## Bos taurus RNA helicase (DDX18)

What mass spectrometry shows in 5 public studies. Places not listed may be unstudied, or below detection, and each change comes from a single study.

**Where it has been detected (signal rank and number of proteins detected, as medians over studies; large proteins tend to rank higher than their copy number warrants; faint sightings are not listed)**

• MDBK cells (Bos taurus with Caprine alphaherpesvirus 1): no. 720 of 3100 (1 study)
• MDBK cells: no. 750 of 3100 (1 study)
• blastocyst: no. 760 of 2300 (1 study)
• myoblasts: no. 1400 of 4800 (1 study)
• rumen epithelium: no. 2000 of 3000 (1 study)
• granulosa cells: no. 2700 of 4100 (1 study)

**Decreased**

• conventional differentiation medium vs undifferentiated myoblasts in myoblast medium, in primary bovine myoblast lines derived from skeletal muscle and expanded in culture: 1.7× (n=2)